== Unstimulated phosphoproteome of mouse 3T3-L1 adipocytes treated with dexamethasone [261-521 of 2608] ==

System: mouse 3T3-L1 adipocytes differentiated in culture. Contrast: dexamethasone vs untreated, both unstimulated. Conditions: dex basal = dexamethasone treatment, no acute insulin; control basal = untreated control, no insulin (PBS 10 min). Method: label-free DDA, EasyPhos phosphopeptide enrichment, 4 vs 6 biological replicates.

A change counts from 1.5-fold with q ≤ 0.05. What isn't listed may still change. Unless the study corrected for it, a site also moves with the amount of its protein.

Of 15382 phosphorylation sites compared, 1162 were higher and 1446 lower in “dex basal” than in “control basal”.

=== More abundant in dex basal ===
Interferon gamma receptor 1 (Ifngr1 S379) [P15261]: 4.4-fold
Gelsolin (Gsn T282) [P13020]: 4.4-fold
Myocyte-specific enhancer factor 2A (Mef2a S470) [Q60929]: 4.4-fold
Caveolae-associated protein 1 (Cavin1 S169) [O54724]: 4.4-fold
SAM and SH3 domain-containing protein 1 (Sash1 S503) [P59808]: 4.3-fold
Probable E3 ubiquitin-protein ligase IRF2BPL (Irf2bpl S641) [Q8K3X4]: 4.3-fold
Cordon-bleu protein-like 1 (Cobll1 S384) [Q3UMF0]: 4.3-fold
TAF15 RNA polymerase II, TATA box binding protein (TBP)-associated factor (Taf15 S512) [Q8BQ46]: 4.3-fold
cAMP-regulated phosphoprotein 19 (Arpp19 S104) [P56212]: 4.3-fold
Drebrin-like protein (Dbnl T299) [Q62418]: 4.3-fold
Phospholipid transfer protein C2CD2L (C2cd2l T670) [Q80X80]: 4.3-fold
Glutamate dehydrogenase 1, mitochondrial (Glud1 S450) [P26443]: 4.3-fold
Cordon-bleu protein-like 1 (Cobll1 T394) [Q3UMF0]: 4.3-fold
G patch domain-containing protein 2-like (Gpatch2l S86) [Q6PE65]: 4.3-fold
GRB10-interacting GYF protein 2 (Gigyf2 S377) [Q6Y7W8]: 4.3-fold
Oxysterol-binding protein-related protein 9 (Osbpl9 S324) [A2A8Z1]: 4.2-fold
Thyroid hormone receptor-associated protein 3 (Thrap3 Y293) [Q569Z6]: 4.2-fold
Sorting nexin-2 (Snx2 T104) [Q9CWK8]: 4.2-fold
Serine/threonine-protein kinase mTOR (Mtor S1261) [Q9JLN9]: 4.2-fold
CREB-regulated transcription coactivator 2 (Crtc2 S612) [Q3U182]: 4.2-fold
5'-AMP-activated protein kinase subunit beta-2 (Prkab2 S107) [Q6PAM0]: 4.1-fold
Protein eva-1 homolog B (Eva1b S71) [Q8K2Y3]: 4.1-fold
Mitochondrial fission regulator 1-like (Mtfr1l S220) [Q9CWE0]: 4.1-fold
Pleckstrin homology domain-containing family O member 2 (Plekho2 S236) [Q8K124]: 4.1-fold
Protein eva-1 homolog C (Eva1c S364) [P58659]: 4.1-fold
Sodium/hydrogen exchanger 1 (Slc9a1 S609) [Q61165]: 4.1-fold
AHNAK nucleoprotein (Ahnak S2980) [E9Q616]: 4.1-fold
Microtubule-associated protein 4 (Map4 S901) [P27546]: 4.1-fold
RNA-binding motif, single-stranded-interacting protein 2 (Rbms2 S33) [Q8VC70]: 4.1-fold
Cordon-bleu protein-like 1 (Cobll1 S896) [Q3UMF0]: 4-fold
Centrosomal protein of 170 kDa protein B (Cep170b S882) [Q80U49]: 4-fold
Rho GTPase-activating protein 7 (Dlc1 S298) [Q9R0Z9]: 4-fold
RNA-binding motif, single-stranded-interacting protein 2 (Rbms2 T38) [Q8VC70]: 4-fold
Layilin (Layn S299) [Q8C351]: 4-fold
TRPM8 channel-associated factor 1 (Tcaf1 S860) [Q8BNE1]: 4-fold
Ubiquitin carboxyl-terminal hydrolase 54 (Usp54 S1122) [Q8BL06]: 4-fold
SAM and SH3 domain-containing protein 1 (Sash1 S400) [P59808]: 4-fold
Cordon-bleu protein-like 1 (Cobll1 S516) [Q3UMF0]: 4-fold
F-box only protein 31 (Fbxo31 T37) [Q3TQF0]: 4-fold
Protein kinase C and casein kinase II substrate protein 3 (Pacsin3 S354) [Q99JB8]: 4-fold
Kinase D-interacting substrate of 220 kDa (Kidins220 T1705) [E9Q9B7]: 4-fold
Grainyhead-like protein 1 homolog (Grhl1 T100) [Q921D9]: 3.9-fold
AHNAK nucleoprotein (Ahnak S5228) [E9Q616]: 3.9-fold
Junctional cadherin 5-associated protein (Jcad S1234) [Q5DTX6]: 3.9-fold
Protein NDRG1 (Ndrg1 S333) [Q62433]: 3.9-fold
Rho guanine nucleotide exchange factor 5 (Arhgef5 S851) [E9Q7D5]: 3.9-fold
Forkhead box protein O1 (Foxo1 S284) [Q9R1E0]: 3.9-fold
Epsin-2 (Epn2 S199) [Q8CHU3]: 3.9-fold
Ran-specific GTPase-activating protein (Ranbp1 S187) [P34022]: 3.8-fold
55 kDa erythrocyte membrane protein (Mpp1 S110) [P70290]: 3.8-fold
Transducin-like enhancer protein 1 (Tle1 S284) [Q62440]: 3.8-fold
AHNAK nucleoprotein (Ahnak S5596) [E9Q616]: 3.8-fold
SH3 and PX domain-containing protein 2A (Sh3pxd2a S721) [O89032]: 3.8-fold
Protein DOP1A (Dop1a S1261) [Q8BL99]: 3.8-fold
Filamin-C (Flnc S2237) [Q8VHX6]: 3.8-fold
Serine/threonine-protein kinase D3 (Prkd3 S213 and/or S216) [Q8K1Y2]: 3.8-fold
Proline-rich protein 5 (Prr5 S373) [Q812A5]: 3.8-fold
Serine/arginine-rich splicing factor 4 (Srsf4 S270) [Q8VE97]: 3.8-fold
Guanine nucleotide exchange protein SMCR8 (Smcr8 S520) [Q3UMB5]: 3.8-fold
Nucleoprotein TPR (Tpr S2223) [F6ZDS4]: 3.7-fold
Vimentin (Vim S72) [P20152]: 3.7-fold
Interferon gamma receptor 1 (Ifngr1 T302) [P15261]: 3.7-fold
Myosin light chain kinase, smooth muscle (Mylk T1796) [Q6PDN3]: 3.7-fold
Forkhead box protein C1 (Foxc1 S274) [Q61572]: 3.7-fold
Protein Shroom1 (Shroom1 S133) [Q5SX79]: 3.7-fold
PHD finger protein 11 (Phf11 S336) [A6H5X4]: 3.7-fold
Molybdenum cofactor biosynthesis protein 1 (Mocs1 S64) [Q5RKZ7]: 3.7-fold
GRB10-interacting GYF protein 1 (Gigyf1 S863) [Q99MR1]: 3.7-fold
Probable E3 ubiquitin-protein ligase IRF2BPL (Irf2bpl S526) [Q8K3X4]: 3.7-fold
DNA polymerase epsilon subunit 4 (Pole4 T11) [Q9CQ36]: 3.6-fold
Pyruvate dehydrogenase E1 component subunit alpha, somatic form, mitochondrial (Pdha1 S300) [P35486]: 3.6-fold
Hepatoma-derived growth factor-related protein 2 (Hdgfl2 S450) [Q3UMU9]: 3.6-fold
Malonyl-CoA-acyl carrier protein transacylase, mitochondrial (Mcat S41) [Q8R3F5]: 3.6-fold
AF4/FMR2 family member 1 (Aff1 S132) [O88573]: 3.6-fold
Pyruvate dehydrogenase E1 component subunit alpha, somatic form, mitochondrial (Pdha1 S293) [P35486]: 3.6-fold
Protein Niban 2 (Niban2 S685) [Q8R1F1]: 3.6-fold
Probable E3 ubiquitin-protein ligase IRF2BPL (Irf2bpl S638) [Q8K3X4]: 3.6-fold
Cyclic AMP-dependent transcription factor ATF-7 (Atf7 T51) [Q8R0S1]: 3.6-fold
Small glutamine-rich tetratricopeptide repeat-containing protein alpha (Sgta T305) [Q8BJU0]: 3.6-fold
Epsin-2 (Epn2 T465) [Q8CHU3]: 3.6-fold
DnaJ homolog subfamily A member 2 (Dnaja2 S395) [Q9QYJ0]: 3.6-fold
BET1 homolog (Bet1 S48) [O35623]: 3.6-fold
Cyclic AMP-dependent transcription factor ATF-7 (Atf7 T53) [Q8R0S1]: 3.5-fold
Protein transport protein Sec16A (Sec16a S1323) [E9QAT4]: 3.5-fold
Small glutamine-rich tetratricopeptide repeat-containing protein alpha (Sgta S303) [Q8BJU0]: 3.5-fold
Forkhead box protein O3 (Foxo3 S285) [Q9WVH4]: 3.5-fold
Abl interactor 1 (Abi1 S231) [Q8CBW3]: 3.5-fold
Mitochondrial fission factor (Mff S146) [Q6PCP5]: 3.5-fold
MICOS complex subunit Mic60 (Immt S128) [Q8CAQ8]: 3.5-fold
Protein NDRG1 (Ndrg1 S330) [Q62433]: 3.5-fold
Sorting nexin-2 (Snx2 S119) [Q9CWK8]: 3.5-fold
Caveolae-associated protein 1 (Cavin1 S120) [O54724]: 3.5-fold
Eukaryotic elongation factor 2 kinase (Eef2k S476) [O08796]: 3.5-fold
Coiled-coil domain-containing protein 124 (Ccdc124 S117) [Q9D8X2]: 3.5-fold
Pyruvate dehydrogenase E1 component subunit alpha, somatic form, mitochondrial (Pdha1 Y289) [P35486]: 3.5-fold
Nucleolar protein 8 (Nol8 S1063 and/or S1064 and/or S1065) [Q3UHX0]: 3.5-fold
F-box only protein 31 (Fbxo31 S33) [Q3TQF0]: 3.5-fold
Regulator of microtubule dynamics protein 3 (Rmdn3 S50) [Q3UJU9]: 3.5-fold
Forkhead box protein O1 (Foxo1 S475) [Q9R1E0]: 3.4-fold
Probable E3 ubiquitin-protein ligase IRF2BPL (Irf2bpl S315) [Q8K3X4]: 3.4-fold
Neutral amino acid transporter B(0) (Slc1a5 S505) [P51912]: 3.4-fold
Lamina-associated polypeptide 2, isoforms alpha/zeta (Tmpo S155) [Q61033]: 3.4-fold
Mitochondrial fission regulator 1-like (Mtfr1l S235) [Q9CWE0]: 3.4-fold
Serine/arginine repetitive matrix protein 2 (Srrm2 S1846) [Q8BTI8]: 3.4-fold
Protein NDRG2 (Ndrg2 T330) [Q9QYG0]: 3.4-fold
Phospholemman (Fxyd1 S82) [Q9Z239]: 3.4-fold
Regulator of G-protein signaling 3 (Rgs3 S812) [Q9DC04]: 3.4-fold
2-oxoisovalerate dehydrogenase subunit alpha, mitochondrial (Bckdha S344) [P50136]: 3.4-fold
Microtubule-associated tumor suppressor 1 homolog (Mtus1 S621) [Q5HZI1]: 3.4-fold
Serine/arginine repetitive matrix protein 2 (Srrm2 S1378) [Q8BTI8]: 3.4-fold
Integrator complex subunit 6 (Ints6 S800) [Q6PCM2]: 3.4-fold
LIM domain only 7 (Lmo7 S699) [E9PYF4]: 3.4-fold
Serine/arginine repetitive matrix protein 2 (Srrm2 S1849) [Q8BTI8]: 3.4-fold
Probable E3 ubiquitin-protein ligase IRF2BPL (Irf2bpl S313) [Q8K3X4]: 3.4-fold
Lipid transferase CIDEA (Cidea S207) [O70302]: 3.4-fold
Vimentin (Vim S73) [P20152]: 3.4-fold
SH3 and PX domain-containing protein 2A (Sh3pxd2a S993) [O89032]: 3.4-fold
Cyclin-dependent kinase 18 (Cdk18 S66) [Q04899]: 3.4-fold
Protein Niban 2 (Niban2 S686) [Q8R1F1]: 3.4-fold
AHNAK nucleoprotein (Ahnak S1087) [E9Q616]: 3.3-fold
OCIA domain-containing protein 1 (Ociad1 S123) [Q9CRD0]: 3.3-fold
SERPINE1 mRNA-binding protein 1 (Serbp1 S203) [Q9CY58]: 3.3-fold
Phosphatidate phosphatase LPIN1 (Lpin1 S260) [Q91ZP3]: 3.3-fold
Transcription elongation factor A protein 1 (Tcea1 S135) [P10711]: 3.3-fold
BAR/IMD domain-containing adapter protein 2 (Baiap2 S367) [Q8BKX1]: 3.3-fold
Protein eva-1 homolog B (Eva1b S70) [Q8K2Y3]: 3.3-fold
Forkhead box protein O1 (Foxo1 S467) [Q9R1E0]: 3.3-fold
Probable E3 ubiquitin-protein ligase IRF2BPL (Irf2bpl S195) [Q8K3X4]: 3.3-fold
Crystallin beta-gamma domain containing 1 (Crybg1 S406) [A0A0G2JG52]: 3.3-fold
Cordon-bleu protein-like 1 (Cobll1 S391) [Q3UMF0]: 3.3-fold

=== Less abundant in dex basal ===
Actin filament-associated protein 1 (Afap1 T687) [Q80YS6]: 4.8-fold
Actin filament-associated protein 1 (Afap1 S688) [Q80YS6]: 4.8-fold
WD repeat-containing protein 7 (Wdr7 S935) [Q920I9]: 4.8-fold
Caldesmon 1 (Cald1 T146) [E9QA15]: 4.8-fold
DENN domain-containing protein 5A (Dennd5a S1087) [Q6PAL8]: 4.8-fold
Synaptopodin (Synpo T215) [Q8CC35]: 4.8-fold
Serine/threonine-protein kinase A-Raf (Araf S186) [P04627]: 4.7-fold
Serine/threonine-protein kinase A-Raf (Araf T181) [P04627]: 4.7-fold
Dihydropyrimidinase-related protein 3 (Dpysl3 T509) [Q62188]: 4.7-fold
Protein tweety homolog 2 (Ttyh2 Y494) [Q3TH73]: 4.7-fold
Hormone-sensitive lipase (Lipe S591) [P54310]: 4.7-fold
Teneurin-4 (Tenm4 S196) [Q3UHK6]: 4.7-fold
Transcription factor HIVEP2 (Hivep2 S943) [Q3UHF7]: 4.7-fold
RB1-inducible coiled-coil protein 1 (Rb1cc1 S623) [Q9ESK9]: 4.7-fold
Sorting nexin-1 (Snx1 T112) [Q9WV80]: 4.7-fold
Metalloreductase STEAP3 (Steap3 S17) [Q8CI59]: 4.6-fold
AHNAK nucleoprotein (Ahnak S4318) [E9Q616]: 4.6-fold
Delta(14)-sterol reductase LBR (Lbr S69) [Q3U9G9]: 4.6-fold
EH domain-binding protein 1-like protein 1 (Ehbp1l1 S245) [Q99MS7]: 4.6-fold
Unconventional myosin-XVIIIa (Myo18a S98) [Q9JMH9]: 4.6-fold
Zinc finger protein 423 (Znf423 S616) [Q80TS5]: 4.6-fold
Protocadherin 18 (Pcdh18 S778) [Q8VHR0]: 4.6-fold
GATOR2 complex protein WDR59 (Wdr59 S361) [Q8C0M0]: 4.6-fold
Extended synaptotagmin-1 (Esyt1 Y997) [Q3U7R1]: 4.6-fold
Leucine-rich repeat flightless-interacting protein 1 (Lrrfip1 S501) [Q3UZ39]: 4.6-fold
Leucine-rich repeat flightless-interacting protein 1 (Lrrfip1 S509) [Q3UZ39]: 4.6-fold
SH3 domain and tetratricopeptide repeats 1 (Sh3tc1 S481 and/or S482) [G3X9F6]: 4.6-fold
Chromodomain-helicase-DNA-binding protein 4 (Chd4 S1563) [Q6PDQ2]: 4.5-fold
Vacuolar protein sorting-associated protein 26A (Vps26a S315) [P40336]: 4.5-fold
Annexin A2 (Anxa2 S12) [P07356]: 4.5-fold
Casein kinase I isoform gamma-3 (Csnk1g3 S367) [Q8C4X2]: 4.5-fold
Uncharacterized protein FAM241A (Fam241a S14) [Q9CZL2]: 4.5-fold
Nucleoporin NDC1 (Ndc1 S473) [Q8VCB1]: 4.5-fold
Insulin receptor substrate 1 (Irs1 S343) [P35569]: 4.5-fold
EH domain-binding protein 1 (Ehbp1 S442 and/or S446) [Q69ZW3]: 4.4-fold
Centrosomal protein of 170 kDa (Cep170 T912) [Q6A065]: 4.4-fold
Pyruvate carboxylase, mitochondrial (Pc S142) [Q05920]: 4.4-fold
Delta(14)-sterol reductase LBR (Lbr S71) [Q3U9G9]: 4.4-fold
Protein enabled homolog (Enah S354) [Q03173]: 4.4-fold
Lysosomal-trafficking regulator (Lyst S2157) [P97412]: 4.4-fold
Trans-Golgi network integral membrane protein 1 (Tgoln1 T239) [Q62313]: 4.4-fold
Pleckstrin homology-like domain family B member 2 (Phldb2 T400) [Q8K1N2]: 4.4-fold
Synaptopodin (Synpo S222) [Q8CC35]: 4.4-fold
Transmembrane protein 184B (Tmem184b S384) [Q8BG09]: 4.4-fold
Dihydropyrimidinase-related protein 3 (Dpysl3 T519) [Q62188]: 4.3-fold
Protein deacetylase HDAC6 (Hdac6 S42) [Q9Z2V5]: 4.3-fold
Cytospin-A (Specc1l S385) [Q2KN98]: 4.3-fold
FHF complex subunit HOOK-interacting protein 1B (Fhip1b S900) [Q3U2I3]: 4.3-fold
Nuclear factor 1 B-type (Nfib Y290) [P97863]: 4.3-fold
AMSH-like protease (Stambpl1 S242) [Q76N33]: 4.3-fold
1-phosphatidylinositol 4,5-bisphosphate phosphodiesterase beta-1 (Plcb1 S848) [Q9Z1B3]: 4.3-fold
DmX-like protein 1 (Dmxl1 S1255) [Q6PNC0]: 4.3-fold
Trafficking regulator of GLUT4 1 (Trarg1 S43) [Q8C838]: 4.3-fold
cGMP-inhibited 3',5'-cyclic phosphodiesterase 3B (Pde3b S421) [Q61409]: 4.3-fold
Osteopontin (Spp1 S61 and/or S62) [P10923]: 4.3-fold
Monocarboxylate transporter 1 (Slc16a1 S482) [P53986]: 4.3-fold
Rho GTPase-activating protein 35 (Arhgap35 S1127) [Q91YM2]: 4.3-fold
Disks large homolog 5 (Dlg5 T998) [E9Q9R9]: 4.3-fold
PABIR family member 2 (Pabir2 S58) [Q6NZE7]: 4.3-fold
Ral GTPase-activating protein subunit alpha-2 (Ralgapa2 S982) [A3KGS3]: 4.3-fold
Caveolae-associated protein 1 (Cavin1 S96) [O54724]: 4.3-fold
Actin filament-associated protein 1 (Afap1 T664) [Q80YS6]: 4.2-fold
Solute carrier family 35 member F6 (Slc35f6 T366) [Q8VE96]: 4.2-fold
Protocadherin 1 (Pcdh1 S951) [Q8CFX3]: 4.2-fold
Unconventional myosin-IXb (Myo9b S1335) [Q9QY06]: 4.2-fold
cAMP-dependent protein kinase catalytic subunit alpha (Prkaca S339) [P05132]: 4.2-fold
Insulin receptor substrate 1 (Irs1 S526) [P35569]: 4.2-fold
Sodium-coupled neutral amino acid symporter 2 (Slc38a2 Y20) [Q8CFE6]: 4.2-fold
Drebrin (Dbn1 S385) [Q9QXS6]: 4.2-fold
Unconventional myosin-IXa (Myo9a S1583) [Q8C170]: 4.2-fold
Secretory carrier-associated membrane protein 3 (Scamp3 S14) [O35609]: 4.2-fold
Actin-binding protein WASF1 (Wasf1 S310) [Q8R5H6]: 4.2-fold
Guanine nucleotide-binding protein G(s) subunit alpha isoforms XLas (Gnas S1091) [Q6R0H7]: 4.1-fold
Zinc finger protein Pegasus (Ikzf5 T311) [Q8BU00]: 4.1-fold
Proto-oncogene FRAT1 (Frat1 S252) [P70339]: 4.1-fold
Kinesin-like protein KIF1B (Kif1b S1054) [Q60575]: 4.1-fold
Neural cell adhesion molecule 1 (Ncam1 S890) [P13595]: 4.1-fold
BLOC-2 complex member HPS5 (Hps5 S563) [P59438]: 4.1-fold
Lymphocyte-specific protein 1 (Lsp1 S168) [P19973]: 4.1-fold
Netrin receptor UNC5B (Unc5b S531) [Q8K1S3]: 4.1-fold
Lysosomal-trafficking regulator (Lyst S2160) [P97412]: 4.1-fold
Lymphocyte-specific protein 1 (Lsp1 T166) [P19973]: 4.1-fold
Periodic tryptophan protein 2 homolog (Pwp2 S902) [Q8BU03]: 4.1-fold
A-kinase anchor protein 12 (Akap12 S234) [Q9WTQ5]: 4.1-fold
FAT atypical cadherin 1 (Fat1 S4530) [A0A1L1SQU7]: 4.1-fold
Nidogen-2 (Nid2 S345) [O88322]: 4-fold
Patatin-like phospholipase domain-containing protein 6 (Pnpla6 S439) [Q3TRM4]: 4-fold
Leucine-rich repeat flightless-interacting protein 2 (Lrrfip2 T122 and/or S123 and/or S125) [Q91WK0]: 4-fold
Transmembrane protein 41B (Tmem41b S10) [Q8K1A5]: 4-fold
Acetyl-CoA carboxylase 1 (Acaca S5) [Q5SWU9]: 4-fold
Protein TANC1 (Tanc1 S1463) [Q0VGY8]: 4-fold
Actin-binding LIM protein 1 (Ablim1 S396) [Q8K4G5]: 4-fold
Synaptopodin (Synpo S118) [Q8CC35]: 4-fold
Melanoma-associated antigen D1 (Maged2 S194) [Q9ER67]: 4-fold
Melanoma-associated antigen D1 (Maged2 S191) [Q9ER67]: 4-fold
Formin-like protein 3 (Fmnl3 S174) [Q6ZPF4]: 4-fold
Tetratricopeptide repeat protein 7B (Ttc7b S158) [E9Q6P5]: 3.9-fold
Serine/threonine-protein kinase ULK1 (Ulk1 T716) [O70405]: 3.9-fold
Rho guanine nucleotide exchange factor 2 (Arhgef2 S174) [Q60875]: 3.9-fold
Activated CDC42 kinase 1 (Tnk2 Y842) [O54967]: 3.9-fold
LIM domain-binding protein 3 (Ldb3 S179) [Q9JKS4]: 3.9-fold
1-phosphatidylinositol 3-phosphate 5-kinase (Pikfyve S1753) [Q9Z1T6]: 3.9-fold
Fractalkine (Cx3cl1 S262) [O35188]: 3.9-fold
DENN domain-containing protein 5A (Dennd5a T1079) [Q6PAL8]: 3.9-fold
Protein deacetylase HDAC6 (Hdac6 S43) [Q9Z2V5]: 3.9-fold
Glycerol-3-phosphate acyltransferase 1, mitochondrial (Gpam S435) [Q61586]: 3.9-fold
RB1-inducible coiled-coil protein 1 (Rb1cc1 S1366) [Q9ESK9]: 3.9-fold
E3 ubiquitin-protein ligase MYCBP2 (Mycbp2 S2884) [Q7TPH6]: 3.9-fold
Putative monooxygenase p33MONOX (P33monox S183) [Q9DBN4]: 3.8-fold
GTPase-activating protein and VPS9 domain-containing protein 1 (Gapvd1 S746) [Q6PAR5]: 3.8-fold
Folliculin (Flcn S71) [Q8QZS3]: 3.8-fold
Sodium-coupled neutral amino acid symporter 2 (Slc38a2 S21) [Q8CFE6]: 3.8-fold
RAF proto-oncogene serine/threonine-protein kinase (Raf1 T31) [Q99N57]: 3.8-fold
Protein enabled homolog (Enah T721) [Q03173]: 3.8-fold
Interferon regulatory factor 9 (Irf9 S139) [Q61179]: 3.8-fold
Integrator complex assembly factor BRAT1 (Brat1 S685) [Q8C3R1]: 3.8-fold
Neuron navigator 3 (Nav3 T1250) [Q80TN7]: 3.8-fold
Dihydropyrimidinase-related protein 3 (Dpysl3 S522) [Q62188]: 3.7-fold
Zinc finger protein 423 (Znf423 S1062) [Q80TS5]: 3.7-fold
Tyrosine-protein kinase ABL1 (Abl1 S569) [P00520]: 3.7-fold
Microtubule-actin cross-linking factor 1, isoforms 1/2/3/4 (Macf1 S3085) [Q9QXZ0]: 3.7-fold
Transmembrane protein 106B (Tmem106b S33) [Q80X71]: 3.7-fold
RAB11-binding protein RELCH (Relch T143) [Q148V7]: 3.7-fold
Solute carrier family 38 member 10 (Slc38a10 S441) [Q5I012]: 3.7-fold
Septin-5 (Septin5 S327) [Q9Z2Q6]: 3.7-fold
[F-actin]-monooxygenase MICAL1 (Mical1 S777) [Q8VDP3]: 3.7-fold
Transmembrane protein 45A (Tmem45a S269) [Q60774]: 3.7-fold
A-kinase anchor protein 12 (Akap12 S1292) [Q9WTQ5]: 3.7-fold
FERM, ARHGEF and pleckstrin domain-containing protein 1 (Farp1 S427) [F8VPU2]: 3.7-fold
MICOS complex subunit Mic27 (Apool S210) [Q78IK4]: 3.7-fold
E3 ubiquitin-protein ligase RNF168 (Rnf168 S506 and/or S508) [Q80XJ2]: 3.7-fold